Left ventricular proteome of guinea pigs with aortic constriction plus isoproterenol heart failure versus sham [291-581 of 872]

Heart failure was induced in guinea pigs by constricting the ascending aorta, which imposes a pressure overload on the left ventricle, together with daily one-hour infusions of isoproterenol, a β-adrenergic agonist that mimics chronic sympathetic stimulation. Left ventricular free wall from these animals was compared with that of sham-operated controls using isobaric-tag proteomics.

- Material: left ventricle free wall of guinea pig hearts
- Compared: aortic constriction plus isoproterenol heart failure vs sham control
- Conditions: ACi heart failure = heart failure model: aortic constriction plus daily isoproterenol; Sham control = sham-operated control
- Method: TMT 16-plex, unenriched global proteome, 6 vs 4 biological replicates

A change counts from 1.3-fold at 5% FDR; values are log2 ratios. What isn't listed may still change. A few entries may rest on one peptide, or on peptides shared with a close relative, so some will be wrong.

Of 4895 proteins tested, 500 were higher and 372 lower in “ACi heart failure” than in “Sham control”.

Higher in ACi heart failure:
- C9 – complement component C9 [XP_013008365.1]  +0.7, 6/6 agree
- Nop56 – nucleolar protein 56 [XP_003476468.2]  +0.7, 6/6 agree
- Clic4 – chloride intracellular channel protein 4 [XP_003471373.1]  +0.7, 6/6 agree
- Tp53i11 – tumor protein p53-inducible protein 11 isoform X2 [XP_005001619.1]  +0.6, 6/6 agree
- Rpl3 – 60S ribosomal protein L3 [XP_003470554.1]  +0.6, 6/6 agree
- Scaf11 – protein SCAF11 isoform X1 [XP_003476129.2]  +0.6, 6/6 agree
- Ptgis – prostacyclin synthase [XP_013005859.1]  +0.6, 6/6 agree
- Sfxn1 – sideroflexin-1 isoform X1 [XP_013011654.1]  +0.6, 6/6 agree
- Ybx1 – Y-box-binding protein 1 [NP_001166512.1]  +0.6, 6/6 agree
- Sec24d – protein transport protein Sec24D [XP_023416122.1]  +0.6, 6/6 agree
- Pcyox1l – prenylcysteine oxidase-like [XP_003477386.1]  +0.6, 6/6 agree
- Prkaa1 – 5'-AMP-activated protein kinase catalytic subunit alpha-1 [XP_023421027.1]  +0.6, 6/6 agree
- Casp10 – caspase-10 [XP_013000685.1]  +0.6, 6/6 agree
- Top2b – DNA topoisomerase 2-beta [XP_023417556.1]  +0.6, 6/6 agree
- Tmem120a – transmembrane protein 120A [XP_003470154.1]  +0.6, 6/6 agree
- Cers2 – ceramide synthase 2 [XP_003478988.1]  +0.6, 6/6 agree
- Cd63 – CD63 antigen [XP_003476257.1]  +0.6, 6/6 agree
- Ece1 – endothelin-converting enzyme 1 isoform X1 [XP_005004374.1]  +0.6, 6/6 agree
- COX4I2 – cytochrome c oxidase subunit 4 isoform 2, mitochondrial [XP_003476716.1]  +0.6, 6/6 agree
- Flnb – filamin-B isoform X1 [XP_003480129.1]  +0.6, 6/6 agree
- Fbxo30 – F-box only protein 30 isoform X1 [XP_003465676.1]  +0.6, 6/6 agree
- Filip1l – filamin A-interacting protein 1-like isoform X1 [XP_003469284.1]  +0.6, 6/6 agree
- Yipf5 – protein YIPF5 [XP_005007032.1]  +0.6, 6/6 agree
- Crabp2 – cellular retinoic acid-binding protein 2 [XP_003475687.1]  +0.6, 6/6 agree
- Csrp3 – cysteine and glycine-rich protein 3 [XP_003462650.1]  +0.6, 6/6 agree
- Stk10 – serine/threonine-protein kinase 10 [XP_003473258.1]  +0.6, 6/6 agree
- Tbc1d15 – TBC1 domain family member 15 isoform X2 [XP_013014843.1]  +0.6, 6/6 agree
- Stt3b – dolichyl-diphosphooligosaccharide--protein glycosyltransferase subunit STT3B [XP_003480038.3]  +0.6, 6/6 agree
- Flna – filamin-A isoform X1 [XP_005000102.1]  +0.6, 6/6 agree
- LOC100714630 – guanylate-binding protein 4-like [XP_012998587.1]  +0.6, 6/6 agree
- Tmem43 – transmembrane protein 43 [XP_003463247.1]  +0.6, 6/6 agree
- Acta1 – actin, alpha skeletal muscle [XP_003473434.1]  +0.6, 6/6 agree
- Rpl31 – 60S ribosomal protein L31 [XP_003471643.1]  +0.6, 6/6 agree
- CAP1 – adenylyl cyclase-associated protein 1-like [XP_013002951.1]  +0.6, 6/6 agree
- Gxylt1 – glucoside xylosyltransferase 1 isoform X1 [XP_003475907.1]  +0.6, 6/6 agree
- Pithd1 – PITH domain-containing protein 1 [XP_003471378.1]  +0.6, 6/6 agree
- CYB5R1 – NADH-cytochrome b5 reductase 1 [XP_003474873.1]  +0.6, 6/6 agree
- Adam15 – disintegrin and metalloproteinase domain-containing protein 15 isoform X1 [XP_005006196.1]  +0.6, 6/6 agree
- Ppfia2 – liprin-alpha-2 [XP_005006415.1]  +0.6, 6/6 agree
- Map1lc3b – microtubule-associated proteins 1A/1B light chain 3B [XP_003460837.1]  +0.6, 6/6 agree
- Dhcr7 – 7-dehydrocholesterol reductase [XP_003468382.1]  +0.6, 6/6 agree
- Sfswap – splicing factor, suppressor of white-apricot homolog isoform X1 [XP_004999452.1]  +0.6, 6/6 agree
- RPL36A – 60S ribosomal protein L36a [XP_023421344.1]  +0.6, 6/6 agree
- Pgm5 – phosphoglucomutase-like protein 5 [XP_003472246.2]  +0.6, 6/6 agree
- Fbl – rRNA 2'-O-methyltransferase fibrillarin [XP_003462046.1]  +0.6, 6/6 agree
- Mgp – matrix Gla protein [XP_003470480.1]  +0.6, 6/6 agree
- Lrrc59 – leucine-rich repeat-containing protein 59 [XP_003466909.1]  +0.6, 6/6 agree
- Pdlim3 – PDZ and LIM domain protein 3 isoform X2 [XP_005003436.1]  +0.6, 6/6 agree
- Tmem254 – transmembrane protein 254 isoform X2 [XP_003473869.1]  +0.6, 6/6 agree
- Hpx – hemopexin [XP_003465366.3]  +0.6, 6/6 agree
- Washc1 – WASH complex subunit 1 [XP_013006404.1]  +0.6, 6/6 agree
- Myo15a – unconventional myosin-XV [XP_013003738.1]  +0.6, 6/6 agree
- LOC100713681 – asparagine synthetase [glutamine-hydrolyzing]-like [XP_005006099.1]  +0.6, 6/6 agree
- Surf4 – surfeit locus protein 4 [XP_003473180.1]  +0.6, 6/6 agree
- Cdc5l – cell division cycle 5-like protein [XP_003473878.1]  +0.6, 6/6 agree
- Spats2l – SPATS2-like protein isoform X1 [XP_003463405.1]  +0.6, 6/6 agree
- Slc12a4 – solute carrier family 12 member 4 [XP_003472053.1]  +0.6, 6/6 agree
- Ddx23 – probable ATP-dependent RNA helicase DDX23 [XP_003475869.1]  +0.6, 6/6 agree
- Rpl17 – 60S ribosomal protein L17 [XP_013012672.1]  +0.6, 6/6 agree
- Csrp1 – cysteine and glycine-rich protein 1 [XP_003474889.1]  +0.6, 6/6 agree
- Arhgef2 – rho guanine nucleotide exchange factor 2 isoform X1 [XP_005006224.2]  +0.6, 6/6 agree
- Dkc1 – H/ACA ribonucleoprotein complex subunit 4 [XP_005000079.1]  +0.6, 6/6 agree
- Pi4k2a – phosphatidylinositol 4-kinase type 2-alpha [XP_003479824.1]  +0.6, 6/6 agree
- Stx7 – syntaxin-7 [XP_023420282.1]  +0.6, 6/6 agree
- Dnaaf5 – dynein assembly factor 5, axonemal [XP_013008094.1]  +0.6, 6/6 agree
- Iqgap1 – ras GTPase-activating-like protein IQGAP1 [XP_003475800.2]  +0.6, 6/6 agree
- Rufy2 – RUN and FYVE domain-containing protein 2 [XP_005005363.1]  +0.6, 6/6 agree
- Rer1 – protein RER1 [XP_003461552.3]  +0.6, 6/6 agree
- Fyttd1 – UAP56-interacting factor [XP_013015630.1]  +0.6, 6/6 agree
- Myct1 – myc target protein 1 isoform X1 [XP_013006521.1]  +0.6, 6/6 agree
- Znf185 – zinc finger protein 185 isoform X1 [XP_013006947.1]  +0.6, 6/6 agree
- Mitd1 – MIT domain-containing protein 1 isoform X1 [XP_003471617.1]  +0.6, 6/6 agree
- Arpc1b – actin-related protein 2/3 complex subunit 1B [XP_003470069.1]  +0.6, 6/6 agree
- Srxn1 – sulfiredoxin-1 [XP_003476813.1]  +0.6, 6/6 agree
- Myof – myoferlin [XP_023417397.1]  +0.6, 6/6 agree
- Mcm3 – DNA replication licensing factor MCM3 isoform X1 [XP_013013542.1]  +0.6, 6/6 agree
- Lyar – cell growth-regulating nucleolar protein [XP_003464399.2]  +0.6, 6/6 agree
- Cdip1 – cell death-inducing p53-target protein 1 isoform X1 [XP_005007529.1]  +0.6, 6/6 agree
- LYZF4 – lysozyme C [XP_003476143.1]  +0.6, 6/6 agree
- Sltm – SAFB-like transcription modulator [XP_023418020.1]  +0.6, 6/6 agree
- Gpr108 – protein GPR108 [XP_003460777.1]  +0.6, 6/6 agree
- Svil – supervillin isoform X5 [XP_013006738.1]  +0.6, 6/6 agree
- Rhoa – transforming protein RhoA [XP_003476717.1]  +0.6, 6/6 agree
- Slain2 – SLAIN motif-containing protein 2 [XP_005008574.1]  +0.6, 6/6 agree
- Gde1 – glycerophosphodiester phosphodiesterase 1 isoform X1 [XP_003477826.1]  +0.6, 6/6 agree
- P3h2 – prolyl 3-hydroxylase 2 [XP_003476989.2]  +0.6, 6/6 agree
- Agpat1 – 1-acyl-sn-glycerol-3-phosphate acyltransferase alpha [XP_003473994.1]  +0.6, 6/6 agree
- Nop16 – nucleolar protein 16 [XP_003473277.1]  +0.5, 6/6 agree
- H1-4 – histone H1.4-like [XP_013006886.1]  +0.5, 6/6 agree
- Akap13 – A-kinase anchor protein 13 [XP_023423264.1]  +0.5, 6/6 agree
- Rps6kb2 – ribosomal protein S6 kinase beta-2 isoform X1 [XP_003468340.2]  +0.5, 6/6 agree
- Eloa – elongin-A [XP_003471181.1]  +0.5, 6/6 agree
- Syncrip – heterogeneous nuclear ribonucleoprotein Q isoform X1 [XP_003474934.1]  +0.5, 6/6 agree
- Arvcf – armadillo repeat protein deleted in velo-cardio-facial syndrome isoform X1 [XP_023416491.1]  +0.5, 6/6 agree
- Mcmbp – mini-chromosome maintenance complex-binding protein isoform X1 [XP_005008139.1]  +0.5, 6/6 agree
- Picalm – phosphatidylinositol-binding clathrin assembly protein isoform X1 [XP_005003231.1]  +0.5, 6/6 agree
- Ppp2ca – serine/threonine-protein phosphatase 2A catalytic subunit alpha isoform isoform X1 [XP_003464519.1]  +0.5, 6/6 agree
- Bop1 – ribosome biogenesis protein BOP1 isoform X1 [XP_005000938.1]  +0.5, 6/6 agree
- Sar1a – GTP-binding protein SAR1a [XP_003473767.1]  +0.5, 6/6 agree
- Arl8a – ADP-ribosylation factor-like protein 8A, partial [XP_013013307.2]  +0.5, 6/6 agree
- Rpl24 – 60S ribosomal protein L24 [XP_003469325.1]  +0.5, 6/6 agree
- Pdzrn3 – E3 ubiquitin-protein ligase PDZRN3 [XP_005008635.1]  +0.5, 6/6 agree
- Pcdh1 – protocadherin-1 isoform X1 [XP_005007023.1]  +0.5, 6/6 agree
- Osbpl8 – oxysterol-binding protein-related protein 8 [XP_003475959.2]  +0.5, 6/6 agree
- Agpat2 – 1-acyl-sn-glycerol-3-phosphate acyltransferase beta [XP_003473039.1]  +0.5, 6/6 agree
- Pacsin3 – protein kinase C and casein kinase substrate in neurons protein 3 [XP_013002926.1]  +0.5, 6/6 agree
- Hmgn2 – non-histone chromosomal protein HMG-17 [XP_013009467.1]  +0.5, 6/6 agree
- Thoc2 – THO complex subunit 2 [XP_013003418.1]  +0.5, 6/6 agree
- H2AZ2 – histone H2A.V [XP_003465852.1]  +0.5, 6/6 agree
- Cdc42bpb – serine/threonine-protein kinase MRCK beta [XP_003463148.1]  +0.5, 6/6 agree
- Fndc3a – fibronectin type-III domain-containing protein 3A [XP_003477532.1]  +0.5, 6/6 agree
- S100a11 – protein S100-A11 [XP_003479095.1]  +0.5, 6/6 agree
- Txnip – thioredoxin-interacting protein [XP_003479341.1]  +0.5, 6/6 agree
- Snrpd1 – small nuclear ribonucleoprotein Sm D1 [XP_003474159.1]  +0.5, 6/6 agree
- Hspb6 – heat shock protein beta-6 [XP_003467263.1]  +0.5, 6/6 agree
- Rps15 – 40S ribosomal protein S15 [XP_003461016.1]  +0.5, 6/6 agree
- Slc40a1 – solute carrier family 40 member 1 [XP_005008770.2]  +0.5, 6/6 agree
- Sacm1l – phosphatidylinositide phosphatase SAC1 [XP_005006895.1]  +0.5, 6/6 agree
- Nrbp2 – nuclear receptor-binding protein 2 isoform X1 [XP_003463725.2]  +0.5, 6/6 agree
- Lbr – lamin-B receptor isoform X1 [XP_013006859.1]  +0.5, 6/6 agree
- Emc1 – ER membrane protein complex subunit 1 isoform X3 [XP_023421502.1]  +0.5, 5/6 agree
- Sec63 – translocation protein SEC63 homolog [XP_023419222.1]  +0.5, 6/6 agree
- Stag1 – cohesin subunit SA-1 [XP_003476553.2]  +0.5, 6/6 agree
- Pgrmc2 – membrane-associated progesterone receptor component 2 [XP_005006834.1]  +0.5, 6/6 agree
- Tmem115 – transmembrane protein 115 [XP_003476510.1]  +0.5, 6/6 agree
- Glipr2 – Golgi-associated plant pathogenesis-related protein 1 [XP_013008744.2]  +0.5, 6/6 agree
- Sdc2 – syndecan-2 [XP_003479951.1]  +0.5, 6/6 agree
- Lmf1 – lipase maturation factor 1 isoform X2 [XP_023416714.1]  +0.5, 6/6 agree
- Rpl37 – 60S ribosomal protein L37 [XP_003470317.2]  +0.5, 6/6 agree
- Crim1 – cysteine-rich motor neuron 1 protein [XP_023422121.1]  +0.5, 6/6 agree
- Rbm42 – RNA-binding protein 42 isoform X1 [XP_003466697.1]  +0.5, 6/6 agree
- Kdm3a – lysine-specific demethylase 3A [XP_003468937.2]  +0.5, 6/6 agree
- Marveld1 – MARVEL domain-containing protein 1 [XP_023417244.1]  +0.5, 6/6 agree
- Serpine2 – glia-derived nexin [XP_013001599.1]  +0.5, 6/6 agree
- Rpl23a – 60S ribosomal protein L23a isoform X1 [XP_003469770.1]  +0.5, 6/6 agree
- Man2a1 – alpha-mannosidase 2 [XP_003479459.1]  +0.5, 6/6 agree
- Prpsap2 – phosphoribosyl pyrophosphate synthase-associated protein 2 isoform X1 [XP_003465268.1]  +0.5, 6/6 agree
- Mogs – mannosyl-oligosaccharide glucosidase [XP_013006994.2]  +0.5, 6/6 agree
- Tln1 – talin-1 isoform X3 [XP_013008761.1]  +0.5, 6/6 agree
- Sbds – ribosome maturation protein SBDS [XP_003465815.1]  +0.5, 6/6 agree
- Rps19 – 40S ribosomal protein S19 [XP_003464596.1]  +0.5, 6/6 agree
- Clcn7 – H(+)/Cl(-) exchange transporter 7 isoform X1 [XP_003478493.1]  +0.5, 6/6 agree
- Canx – calnexin [XP_013010279.1]  +0.5, 6/6 agree
- Spcs1 – signal peptidase complex subunit 1 [XP_003480024.1]  +0.5, 6/6 agree
- Rundc3a – RUN domain-containing protein 3A isoform X1 [XP_003465726.2]  +0.5, 6/6 agree
- Rpl28 – 60S ribosomal protein L28 [XP_003465500.1]  +0.5, 6/6 agree

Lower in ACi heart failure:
- Afm – afamin [XP_003467576.2]  -0.5, 6/6 agree
- Acot7 – cytosolic acyl coenzyme A thioester hydrolase isoform X1 [XP_003471507.3]  -0.5, 6/6 agree
- Pdxp – pyridoxal phosphate phosphatase [XP_003470518.1]  -0.5, 6/6 agree
- Cacnb2 – voltage-dependent L-type calcium channel subunit beta-2 isoform X1 [XP_012999992.1]  -0.5, 6/6 agree
- Echdc3 – enoyl-CoA hydratase domain-containing protein 3, mitochondrial [XP_003473455.1]  -0.5, 6/6 agree
- Atf1 – cyclic AMP-dependent transcription factor ATF-1 isoform X1 [XP_013014837.1]  -0.5, 6/6 agree
- Phyh – phytanoyl-CoA dioxygenase, peroxisomal [XP_003468678.1]  -0.5, 6/6 agree
- Macrod1 – O-acetyl-ADP-ribose deacetylase MACROD1 isoform X1 [XP_013006164.1]  -0.5, 6/6 agree
- Calu – calumenin isoform X1 [XP_003475223.1]  -0.5, 6/6 agree
- Idh1 – isocitrate dehydrogenase [XP_003474240.1]  -0.5, 6/6 agree
- Fetub – fetuin-B [XP_003476981.2]  -0.5, 6/6 agree
- Prkar2a – cAMP-dependent protein kinase type II-alpha regulatory subunit [XP_003476701.1]  -0.5, 6/6 agree
- Agt – angiotensinogen [XP_003473538.2]  -0.5, 6/6 agree
- Fam213b – prostamide/prostaglandin F synthase [XP_013008450.1]  -0.5, 6/6 agree
- Cpq – carboxypeptidase Q [XP_003479949.1]  -0.5, 6/6 agree
- SOD1 – Superoxide dismutase [Cu-Zn] [P33431]  -0.5, 6/6 agree
- Apoa1 – apolipoprotein A-I [XP_013010905.1]  -0.5, 6/6 agree
- Amacr – alpha-methylacyl-CoA racemase isoform X1 [XP_003470273.3]  -0.5, 6/6 agree
- Fam151b – protein FAM151B [XP_003479523.2]  -0.5, 6/6 agree
- Hscb – iron-sulfur cluster co-chaperone protein HscB, mitochondrial isoform X1 [XP_003478397.1]  -0.5, 6/6 agree
- Pebp1 – phosphatidylethanolamine-binding protein 1 [XP_003478299.1]  -0.5, 6/6 agree
- Acadsb – short/branched chain specific acyl-CoA dehydrogenase, mitochondrial [XP_003479670.2]  -0.5, 6/6 agree
- Rpia – ribose-5-phosphate isomerase [XP_013006943.1]  -0.5, 6/6 agree
- Eif4h – eukaryotic translation initiation factor 4H [XP_003470012.1]  -0.5, 6/6 agree
- Mthfd1 – C-1-tetrahydrofolate synthase, cytoplasmic [XP_003472395.1]  -0.5, 6/6 agree
- Acaa1 – 3-ketoacyl-CoA thiolase, peroxisomal [XP_003464147.2]  -0.5, 6/6 agree
- Nt5c1a – cytosolic 5'-nucleotidase 1A isoform X1 [XP_003462332.1]  -0.5, 6/6 agree
- Prdx5 – peroxiredoxin-5, mitochondrial isoform X1 [XP_003468464.1]  -0.5, 6/6 agree
- Mug1 – murinoglobulin-1 precursor [NP_001166532.1]  -0.5, 6/6 agree
- Napa – alpha-soluble NSF attachment protein isoform X1 [XP_003464659.1]  -0.5, 6/6 agree
- Pcnt – pericentrin isoform X1 [XP_013000447.1]  -0.5, 6/6 agree
- F12 – coagulation factor XII [XP_013011708.1]  -0.5, 6/6 agree
- Frem1 – FRAS1-related extracellular matrix protein 1 isoform X1 [XP_003472305.1]  -0.5, 6/6 agree
- Clpp – ATP-dependent Clp protease proteolytic subunit, mitochondrial [XP_003461161.1]  -0.5, 6/6 agree
- Ctsz – cathepsin Z [XP_003462082.1]  -0.5, 6/6 agree
- Galm – aldose 1-epimerase [XP_003473083.1]  -0.5, 6/6 agree
- Serpind1 – heparin cofactor 2 [XP_003478405.1]  -0.5, 6/6 agree
- Cdkn1b – cyclin-dependent kinase inhibitor 1B [XP_003470462.1]  -0.5, 6/6 agree
- Gtpbp3 – tRNA modification GTPase GTPBP3, mitochondrial [XP_003464238.2]  -0.5, 6/6 agree
- Lactb2 – endoribonuclease LACTB2 [XP_012999523.1]  -0.5, 6/6 agree
- Dut – deoxyuridine 5'-triphosphate nucleotidohydrolase, mitochondrial isoform X2 [XP_003471906.1]  -0.5, 6/6 agree
- Abhd14b – protein ABHD14B [XP_005006739.1]  -0.5, 6/6 agree
- Oxct1 – succinyl-CoA:3-ketoacid coenzyme A transferase 1, mitochondrial [XP_003470252.1]  -0.5, 6/6 agree
- SMIM26 – small integral membrane protein 26-like [XP_023415843.1]  -0.5, 6/6 agree
- Vldlr – very low-density lipoprotein receptor, partial [XP_013010476.2]  -0.5, 6/6 agree
- Fah – fumarylacetoacetase [XP_003461515.1]  -0.5, 6/6 agree
- Wdr12 – ribosome biogenesis protein WDR12 [XP_003474219.1]  -0.5, 5/6 agree
- Ldhb – L-lactate dehydrogenase B chain [XP_003470494.1]  -0.5, 6/6 agree
- Sin3a – paired amphipathic helix protein Sin3a [XP_003463626.1]  -0.5, 6/6 agree
- Dnajb6 – dnaJ homolog subfamily B member 6 isoform X1 [XP_013007606.1]  -0.5, 6/6 agree
- Slc20a2 – sodium-dependent phosphate transporter 2 [XP_023418542.1]  -0.5, 6/6 agree
- Dclre1a – DNA cross-link repair 1A protein [XP_023423090.1]  -0.5, 6/6 agree
- Arsa – arylsulfatase A [XP_003461629.1]  -0.5, 6/6 agree
- Nit1 – deaminated glutathione amidase isoform X1 [XP_005002332.1]  -0.5, 6/6 agree
- Smtnl2 – smoothelin-like protein 2 [XP_013007759.1]  -0.5, 6/6 agree
- Pdpr – pyruvate dehydrogenase phosphatase regulatory subunit, mitochondrial [XP_023421729.1]  -0.5, 6/6 agree
- Pdk1 – pyruvate dehydrogenase (acetyl-transferring) kinase isozyme 1, mitochondrial [XP_003478653.1]  -0.5, 6/6 agree
- Acot2 – acyl-coenzyme A thioesterase 1 [XP_003472352.2]  -0.5, 6/6 agree
- Impa1 – inositol monophosphatase 1 [XP_003479954.2]  -0.5, 6/6 agree
- Lamc1 – laminin subunit gamma-1 [XP_013013286.1]  -0.5, 6/6 agree
- D2hgdh – D-2-hydroxyglutarate dehydrogenase, mitochondrial [XP_003474407.1]  -0.5, 6/6 agree
- Icmt – protein-S-isoprenylcysteine O-methyltransferase [XP_003471509.1]  -0.5, 6/6 agree
- Pspc1 – paraspeckle component 1 [XP_003477433.1]  -0.5, 6/6 agree
- Hrc – sarcoplasmic reticulum histidine-rich calcium-binding protein [XP_013003157.1]  -0.5, 6/6 agree
- Mlip – muscular LMNA-interacting protein, partial [XP_023419432.1]  -0.5, 6/6 agree
- Chrne – acetylcholine receptor subunit epsilon isoform X4 [XP_023419333.1]  -0.5, 6/6 agree
- Pon1 – serum paraoxonase/arylesterase 1 isoform X1 [XP_003475051.2]  -0.5, 6/6 agree
- Ech1 – delta(3,5)-Delta(2,4)-dienoyl-CoA isomerase, mitochondrial [XP_003467202.1]  -0.5, 6/6 agree
- Lamb1 – laminin subunit beta-1 [XP_003469835.2]  -0.5, 6/6 agree
- Guk1 – guanylate kinase isoform X1 [XP_005006993.1]  -0.5, 6/6 agree
- Nmnat3 – nicotinamide/nicotinic acid mononucleotide adenylyltransferase 3 isoform X1 [XP_013015470.1]  -0.5, 6/6 agree
- CRYZ – Quinone oxidoreductase [P11415]  -0.5, 6/6 agree
- Rcsd1 – capZ-interacting protein [XP_003468726.2]  -0.5, 6/6 agree
- Lamb2 – laminin subunit beta-2 [XP_003476714.1]  -0.5, 6/6 agree
- Ppp2cb – serine/threonine-protein phosphatase 2A catalytic subunit beta isoform [XP_003474926.1]  -0.5, 6/6 agree
- Atpaf1 – ATP synthase mitochondrial F1 complex assembly factor 1 isoform X4 [XP_003462526.1]  -0.5, 6/6 agree
- Kank1 – KN motif and ankyrin repeat domain-containing protein 1 isoform X1 [XP_013010525.1]  -0.5, 6/6 agree
- Camk2b – calcium/calmodulin-dependent protein kinase type II subunit beta [XP_013003682.1]  -0.5, 6/6 agree
- Ttc4 – tetratricopeptide repeat protein 4 isoform X1 [XP_003464118.1]  -0.4, 6/6 agree
- Slirp – SRA stem-loop-interacting RNA-binding protein, mitochondrial [XP_003472503.1]  -0.4, 6/6 agree
- Prph – peripherin isoform X1 [XP_005006543.2]  -0.4, 6/6 agree
- Pgam2 – phosphoglycerate mutase 2 [XP_003465874.1]  -0.4, 6/6 agree
- Gtdc1 – glycosyltransferase-like domain-containing protein 1 [XP_003478757.1]  -0.4, 6/6 agree
- Ndufaf7 – protein arginine methyltransferase NDUFAF7, mitochondrial [XP_013011294.1]  -0.4, 6/6 agree
- Ndufv3 – NADH dehydrogenase [ubiquinone] flavoprotein 3, mitochondrial isoform X2 [XP_005001066.1]  -0.4, 6/6 agree
- Aldh6a1 – methylmalonate-semialdehyde dehydrogenase [acylating], mitochondrial [XP_003472461.1]  -0.4, 6/6 agree
- Metap1 – methionine aminopeptidase 1 [XP_013010242.1]  -0.4, 6/6 agree
- Ndufa8 – NADH dehydrogenase [ubiquinone] 1 alpha subcomplex subunit 8 [XP_003470865.1]  -0.4, 6/6 agree
- Ankrd27 – ankyrin repeat domain-containing protein 27 isoform X1 [XP_023419467.1]  -0.4, 6/6 agree
- Ccdc58 – coiled-coil domain-containing protein 58 isoform X1 [XP_003464170.2]  -0.4, 6/6 agree
- Cd36 – platelet glycoprotein 4 [XP_003469862.1]  -0.4, 6/6 agree
- Nudt3 – diphosphoinositol polyphosphate phosphohydrolase 1 isoform X1 [XP_023422433.1]  -0.4, 6/6 agree
- Fam136a – protein FAM136A [XP_003469072.1]  -0.4, 6/6 agree
- Nebl – nebulette isoform X3 [XP_023418229.1]  -0.4, 6/6 agree
- Tsnax – translin-associated protein X [XP_003473558.1]  -0.4, 6/6 agree
- Myom2 – myomesin-2 [XP_003479758.1]  -0.4, 6/6 agree
- Dync1i1 – cytoplasmic dynein 1 intermediate chain 1 [XP_023423035.1]  -0.4, 6/6 agree
- Lsm2 – U6 snRNA-associated Sm-like protein LSm2 [XP_003474009.1]  -0.4, 6/6 agree
- Lsm6 – U6 snRNA-associated Sm-like protein LSm6 [XP_005006841.1]  -0.4, 6/6 agree
- Ssu72 – RNA polymerase II subunit A C-terminal domain phosphatase SSU72 [XP_003461558.1]  -0.4, 6/6 agree
- Gc – vitamin D-binding protein [XP_013005577.1]  -0.4, 6/6 agree
- Cox14 – cytochrome c oxidase assembly protein COX14 [XP_005006530.1]  -0.4, 6/6 agree
- FAHD2A – fumarylacetoacetate hydrolase domain-containing protein 2A [XP_003471583.1]  -0.4, 6/6 agree
- Ubqln4 – ubiquilin-4 isoform X1 [XP_013014242.1]  -0.4, 6/6 agree
- Ppp1r9a – neurabin-1 isoform X1 [XP_013013741.1]  -0.4, 6/6 agree
- Nae1 – NEDD8-activating enzyme E1 regulatory subunit [XP_003471984.1]  -0.4, 6/6 agree
- Prkar2b – cAMP-dependent protein kinase type II-beta regulatory subunit [XP_013007848.1]  -0.4, 6/6 agree
- Tbca – tubulin-specific chaperone A [XP_003464434.1]  -0.4, 6/6 agree
- GSTO1 – glutathione S-transferase omega-1 [XP_013013871.1]  -0.4, 6/6 agree
- Endog – endonuclease G, mitochondrial [XP_003470644.1]  -0.4, 6/6 agree
- Hspg2 – basement membrane-specific heparan sulfate proteoglycan core protein isoform X1 [XP_013009325.1]  -0.4, 6/6 agree
- Zadh2 – prostaglandin reductase 3 [XP_013004485.1]  -0.4, 6/6 agree
- Mrps10 – 28S ribosomal protein S10, mitochondrial isoform X2 [XP_023422479.1]  -0.4, 6/6 agree
- Scp2 – non-specific lipid-transfer protein [XP_003461005.1]  -0.4, 6/6 agree
- Hdgfl2 – hepatoma-derived growth factor-related protein 2 isoform X1 [XP_012998406.1]  -0.4, 6/6 agree
- ZNF124 – zinc finger protein 124-like [XP_012998804.1]  -0.4, 6/6 agree
- Tkfc – triokinase/FMN cyclase isoform X1 [XP_013003909.1]  -0.4, 6/6 agree
- Apoh – beta-2-glycoprotein 1, partial [XP_013003851.1]  -0.4, 6/6 agree
- Parm1 – prostate androgen-regulated mucin-like protein 1 [XP_023417270.1]  -0.4, 6/6 agree
- Afp – alpha-fetoprotein [XP_023419902.1]  -0.4, 6/6 agree
- Acat1 – acetyl-CoA acetyltransferase, mitochondrial isoform X1 [XP_003462429.2]  -0.4, 6/6 agree
- Ggct – gamma-glutamylcyclotransferase isoform X1 [XP_003468004.1]  -0.4, 6/6 agree
- Dhfr – dihydrofolate reductase [XP_003479566.1]  -0.4, 6/6 agree
- Timm13 – mitochondrial import inner membrane translocase subunit Tim13 [XP_003460786.1]  -0.4, 6/6 agree
- Synrg – synergin gamma [XP_023420838.1]  -0.4, 6/6 agree
- Pde1c – calcium/calmodulin-dependent 3',5'-cyclic nucleotide phosphodiesterase 1C [XP_013005993.1]  -0.4, 6/6 agree
- Naxd – ATP-dependent (S)-NAD(P)H-hydrate dehydratase isoform X1 [XP_003477557.3]  -0.4, 6/6 agree
- Ak3 – GTP:AMP phosphotransferase AK3, mitochondrial [XP_003472311.3]  -0.4, 6/6 agree
- Cpped1 – serine/threonine-protein phosphatase CPPED1 [XP_003478216.2]  -0.4, 6/6 agree
- Mrps28 – 28S ribosomal protein S28, mitochondrial [XP_012999602.1]  -0.4, 6/6 agree
- Fdxr – NADPH:adrenodoxin oxidoreductase, mitochondrial isoform X1 [XP_013002495.1]  -0.4, 6/6 agree
- Hspa2 – heat shock-related 70 kDa protein 2 [XP_023421857.1]  -0.4, 5/6 agree
- Nid1 – nidogen-1 [XP_003473417.1]  -0.4, 6/6 agree
- Aamdc – mth938 domain-containing protein isoform X1 [XP_023420386.1]  -0.4, 6/6 agree
- Ndufs6 – NADH dehydrogenase [ubiquinone] iron-sulfur protein 6, mitochondrial [XP_003462156.1]  -0.4, 6/6 agree
- Tufm – elongation factor Tu, mitochondrial isoform X2 [XP_005007610.1]  -0.4, 6/6 agree
- Gstp1 – glutathione S-transferase P isoform X3 [XP_005003086.1]  -0.4, 6/6 agree
- Camkmt – calmodulin-lysine N-methyltransferase isoform X1 [XP_003473108.1]  -0.4, 6/6 agree
- Tstd3 – thiosulfate sulfurtransferase/rhodanese-like domain-containing protein 3 [XP_013005459.2]  -0.4, 6/6 agree
- Pgam5 – serine/threonine-protein phosphatase PGAM5, mitochondrial isoform X2 [XP_004999429.1]  -0.4, 6/6 agree
- Prdx2 – peroxiredoxin-2 [XP_003468408.1]  -0.4, 6/6 agree
- Anxa11 – annexin A11 [XP_003473868.1]  -0.4, 6/6 agree
- Ada – adenosine deaminase isoform X1 [XP_005002840.1]  -0.4, 5/6 agree
- Pfdn5 – prefoldin subunit 5 [XP_003476309.2]  -0.4, 6/6 agree
- Hspe1 – 10 kDa heat shock protein, mitochondrial isoform X2 [XP_005000773.1]  -0.4, 6/6 agree